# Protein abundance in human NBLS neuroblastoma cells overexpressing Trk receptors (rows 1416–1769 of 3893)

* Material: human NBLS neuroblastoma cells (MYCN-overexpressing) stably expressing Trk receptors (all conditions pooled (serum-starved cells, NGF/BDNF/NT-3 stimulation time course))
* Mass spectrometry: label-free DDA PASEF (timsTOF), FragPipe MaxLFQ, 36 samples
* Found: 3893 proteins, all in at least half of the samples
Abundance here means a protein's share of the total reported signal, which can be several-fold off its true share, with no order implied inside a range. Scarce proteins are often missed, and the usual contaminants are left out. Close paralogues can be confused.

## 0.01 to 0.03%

| Gene name | Protein id |
| --- | --- |
| AARSD1 | Q9BTE6 |
| ACACA | Q13085 |
| ACBD7 | Q8N6N7 |
| ACE | P12821 |
| ACTL6A | O96019 |
| AFG3L2 | Q9Y4W6 |
| AGFG1 | P52594 |
| AIFM1 | O95831 |
| ALDH3A2 | P51648 |
| ANK2 | Q01484 |
| ANP32B | Q92688 |
| AP2A1 | O95782 |
| AP3D1 | O14617 |
| ARAP1 | Q96P48 |
| ARF6 | P62330 |
| ARPP19 | P56211 |
| ARVCF | O00192 |
| ASCC1 | Q8N9N2 |
| ATOX1 | O00244 |
| ATP5MF | P56134 |
| ATP5PF | P18859 |
| ATP6V1B2 | P21281 |
| ATP6V1D | Q9Y5K8 |
| ATP6V1F | Q16864 |
| ATXN2 | Q99700 |
| AURKB | Q96GD4 |
| BAZ1B | Q9UIG0 |
| BCAT1 | P54687 |
| BCKDHB | P21953 |
| BOD1L1 | Q8NFC6 |
| BOP1 | Q14137 |
| BRD4 | O60885 |
| BZW1 | Q7L1Q6 |
| C11orf98 | E9PRG8 |
| CAND2 | O75155 |
| CAPNS1 | P04632 |
| CARS1 | P49589 |
| CASP3 | P42574 |
| CCAR1 | Q8IX12 |
| CCDC51 | Q96ER9 |
| CDC40 | O60508 |
| CDK5 | Q00535 |
| CDK6 | Q00534 |
| CDKN2AIP | Q9NXV6 |
| CELF3 | Q5SZQ8 |
| CHN1 | P15882 |
| CLPX | O76031 |
| CNDP2 | Q96KP4 |
| CNOT9 | Q92600 |
| COA4 | Q9NYJ1 |
| COIL | P38432 |
| COPS4 | Q9BT78 |
| COQ9 | O75208 |
| CPE | P16870 |
| CPNE3 | O75131 |
| CPSF1 | Q10570 |
| CPSF3 | Q9UKF6 |
| CSRP1 | P21291 |
| CSTF1 | Q05048 |
| CSTF2T | Q9H0L4 |
| CTCF | P49711 |
| CTNNA2 | P26232 |
| CUL1 | Q13616 |
| CUL3 | Q13618 |
| CWC15 | Q9P013 |
| CYRIB | Q9NUQ9 |
| DAXX | Q9UER7 |
| DBNL | Q9UJU6 |
| DCLK1 | O15075 |
| DCTN2 | Q13561 |
| DDX19A | Q9NUU7 |
| DDX46 | Q7L014 |
| DDX52 | Q9Y2R4 |
| DHTKD1 | Q96HY7 |
| DHX36 | Q9H2U1 |
| DHX38 | Q92620 |
| DIS3 | Q9Y2L1 |
| DLK1 | P80370 |
| DNM2 | P50570 |
| DNMT1 | P26358 |
| DPM1 | O60762 |
| DPM3 | Q9P2X0 |
| DPP9 | Q86TI2 |
| DST | Q03001 |
| DYNLL2 | Q96FJ2 |
| DYNLT1 | P63172 |
| EBF3 | Q9H4W6 |
| EBP | Q15125 |
| EEF1A2 | Q05639 |
| EFHD2 | Q96C19 |
| EIF3L | Q9Y262 |
| EIF5 | P55010 |
| ELOB | Q15370 |
| ELP2 | Q6IA86 |
| EMC2 | Q15006 |
| ENO2 | P09104 |
| ENOPH1 | Q9UHY7 |
| ENSA | O43768 |
| EPB41 | P11171 |
| FAM114A2 | Q9NRY5 |
| FAM120A | Q9NZB2 |
| FAM98B | Q52LJ0 |
| FDXR | P22570 |
| FIP1L1 | Q6UN15 |
| FKBP7 | Q9Y680 |
| FNTB | P49356 |
| FRG1 | Q14331 |
| FTSJ3 | Q8IY81 |
| FXR1 | P51114 |
| GAB2 | Q9UQC2 |
| GALNT2 | Q10471 |
| GATAD2B | Q8WXI9 |
| GBP4 | Q96PP9 |
| GLB1 | P16278 |
| GLMN | Q92990 |
| GNL1 | P36915 |
| GNL3 | Q9BVP2 |
| GNPDA1 | P46926 |
| GNPNAT1 | Q96EK6 |
| GPHN | Q9NQX3 |
| GPRIN1 | Q7Z2K8 |
| GPX1 | P07203 |
| GRHPR | Q9UBQ7 |
| GRIPAP1 | Q4V328 |
| GSK3A | P49840 |
| GSR | P00390 |
| GTF3C3 | Q9Y5Q9 |
| GTPBP1 | O00178 |
| HGS | O14964 |
| HTATSF1 | O43719 |
| IDH3B | O43837 |
| IGF2R | P11717 |
| IGSF3 | O75054 |
| ILVBL | A1L0T0 |
| IRF2BP2 | Q7Z5L9 |
| ISYNA1 | Q9NPH2 |
| ITGA1 | P56199 |
| ITPA | Q9BY32 |
| KIF23 | Q02241 |
| KPNA1 | P52294 |
| LAMB1 | P07942 |
| LANCL1 | O43813 |
| LETM1 | O95202 |
| LIMA1 | Q9UHB6 |
| LNPK | Q9C0E8 |
| LPP | Q93052 |
| LSM1 | O15116 |
| LSM14A | Q8ND56 |
| LSM2 | Q9Y333 |
| LSM8 | O95777 |
| LSS | P48449 |
| LUC7L | Q9NQ29 |
| LYAR | Q9NX58 |
| MACF1 | Q9UPN3 |
| MAD1L1 | Q9Y6D9 |
| MAK16 | Q9BXY0 |
| MAP1A | P78559 |
| MCCC2 | Q9HCC0 |
| MDC1 | Q14676 |
| METAP1 | P53582 |
| METAP2 | P50579 |
| MFAP1 | P55081 |
| MKI67 | P46013 |
| MRPL11 | Q9Y3B7 |
| MRPL13 | Q9BYD1 |
| MRPL15 | Q9P015 |
| MRPL3 | P09001 |
| MRPL44 | Q9H9J2 |
| MRPL46 | Q9H2W6 |
| MRPS9 | P82933 |
| MTCL3 | Q5TF21 |
| MTHFD2 | P13995 |
| MTOR | P42345 |
| MTREX | P42285 |
| NAT10 | Q9H0A0 |
| NCK2 | O43639 |
| NCOA5 | Q9HCD5 |
| NDC80 | O14777 |
| NDRG3 | Q9UGV2 |
| NDUFS8 | O00217 |
| NDUFV2 | P19404 |
| NENF | Q9UMX5 |
| NIFK | Q9BYG3 |
| NIPSNAP2 | O75323 |
| NIT1 | Q86X76 |
| NME4 | O00746 |
| NOC4L | Q9BVI4 |
| NOL10 | Q9BSC4 |
| NOP10 | Q9NPE3 |
| NOSIP | Q9Y314 |
| NT5C2 | P49902 |
| NTMT1 | Q9BV86 |
| NUCB1 | Q02818 |
| NUDCD1 | Q96RS6 |
| NUDT1 | P36639 |
| NUDT19 | A8MXV4 |
| NUP107 | P57740 |
| NUP62 | P37198 |
| NUP88 | Q99567 |
| NUP93 | Q8N1F7 |
| OCIAD1 | Q9NX40 |
| PACSIN2 | Q9UNF0 |
| PCCA | P05165 |
| PDS5A | Q29RF7 |
| PEPD | P12955 |
| PEX11B | O96011 |
| PFDN4 | Q9NQP4 |
| PFDN6 | O15212 |
| PFKL | P17858 |
| PGRMC1 | O00264 |
| PHF21A | Q96BD5 |
| PHF6 | Q8IWS0 |
| PHIP | Q8WWQ0 |
| PLIN3 | O60664 |
| PLOD1 | Q02809 |
| PLPBP | O94903 |
| PLRG1 | O43660 |
| PML | P29590 |
| PMPCA | Q10713 |
| PMPCB | O75439 |
| POLR2B | P30876 |
| POR | P16435 |
| PPAT | Q06203 |
| PPIL3 | Q9H2H8 |
| PPP1R12A | O14974 |
| PPP1R9B | Q96SB3 |
| PPP2R5C | Q13362 |
| PPP2R5D | Q14738 |
| PPP4C | P60510 |
| PPP5C | P53041 |
| PPP6R3 | Q5H9R7 |
| PRDX5 | P30044 |
| PRKAR1A | P10644 |
| PRKAR2A | P13861 |
| PRKAR2B | P31323 |
| PRP4K | Q13523 |
| PRPF38A | Q8NAV1 |
| PRPSAP2 | O60256 |
| PRRC2A | P48634 |
| PSMD10 | O75832 |
| PSME3IP1 | Q9GZU8 |
| PSMG2 | Q969U7 |
| PSMG4 | Q5JS54 |
| PTPN1 | P18031 |
| PUM1 | Q14671 |
| PUM2 | Q8TB72 |
| PVR | P15151 |
| RAB2A | P61019 |
| RAB35 | Q15286 |
| RAB6A | P20340 |
| RBBP9 | O75884 |
| RBM17 | Q96I25 |
| RBM22 | Q9NW64 |
| RFC5 | P40937 |
| RIF1 | Q5UIP0 |
| RNASEH2A | O75792 |
| RNF113A | O15541 |
| RNF20 | Q5VTR2 |
| RNF40 | O75150 |
| RNH1 | P13489 |
| RNPEP | Q9H4A4 |
| RPAP1 | Q9BWH6 |
| RPF2 | Q9H7B2 |
| RPL13A | P40429 |
| RPP30 | P78346 |
| RPS24 | P62847 |
| RPS6KA3 | P51812 |
| RRM1 | P23921 |
| RTF1 | Q92541 |
| SAR1B | Q9Y6B6 |
| SCG3 | Q8WXD2 |
| SDAD1 | Q9NVU7 |
| SEC11A | P67812 |
| SEC24D | O94855 |
| SEC61A1 | P61619 |
| SEC63 | Q9UGP8 |
| SEH1L | Q96EE3 |
| SEZ6L2 | Q6UXD5 |
| SGPL1 | O95470 |
| SH3BGRL | O75368 |
| SIN3A | Q96ST3 |
| SIN3B | O75182 |
| SLC25A10 | Q9UBX3 |
| SLC25A13 | Q9UJS0 |
| SLC2A1 | P11166 |
| SLC35E1 | Q96K37 |
| SLK | Q9H2G2 |
| SMARCA1 | P28370 |
| SMARCAD1 | Q9H4L7 |
| SMARCD2 | Q92925 |
| SMN1 | Q16637 |
| SMNDC1 | O75940 |
| SNCA | P37840 |
| SNX2 | O60749 |
| SPOUT1 | Q5T280 |
| SQSTM1 | Q13501 |
| SRC | P12931 |
| SREK1 | Q8WXA9 |
| SRP72 | O76094 |
| SRSF4 | Q08170 |
| SSU72 | Q9NP77 |
| SUGP2 | Q8IX01 |
| SUPT6H | Q7KZ85 |
| SYMPK | Q92797 |
| TAF10 | Q12962 |
| TATDN1 | Q6P1N9 |
| TBCB | Q99426 |
| TBRG4 | Q969Z0 |
| TCEA1 | P23193 |
| TCEAL5 | Q5H9L2 |
| TEX10 | Q9NXF1 |
| TGIF2LX | Q8IUE1 |
| THOC2 | Q8NI27 |
| THOC7 | Q6I9Y2 |
| TIAL1 | Q01085 |
| TIMM44 | O43615 |
| TIMM8A | O60220 |
| TMOD3 | Q9NYL9 |
| TMPO | P42166 |
| TNFAIP2 | Q03169 |
| TOMM34 | Q15785 |
| TOMM5 | Q8N4H5 |
| TP53BP2 | Q13625 |
| TRIP12 | Q14669 |
| TRIP13 | Q15645 |
| TRMT2A | Q8IZ69 |
| TRMT6 | Q9UJA5 |
| TSFM | P43897 |
| TSG101 | Q99816 |
| TTC9C | Q8N5M4 |
| TUBB4A | P04350 |
| TYMS | P04818 |
| UBA52 | P62987 |
| UBE2A | P49459 |
| UBE2D3 | P61077 |
| UBE2K | P61086 |
| UBE2N | P61088 |
| UBE2O | Q9C0C9 |
| UFC1 | Q9Y3C8 |
| UGDH | O60701 |
| USP10 | Q14694 |
| USP11 | P51784 |
| USP39 | Q53GS9 |
| UTP14A | Q9BVJ6 |
| VAC14 | Q08AM6 |
| WDR12 | Q9GZL7 |
| WDR18 | Q9BV38 |
| WDR43 | Q15061 |
| WDR82 | Q6UXN9 |
| XPNPEP1 | Q9NQW7 |
| YY1 | P25490 |
| ZBTB8OS | Q8IWT0 |
| ZMPSTE24 | O75844 |
| ZNF638 | Q14966 |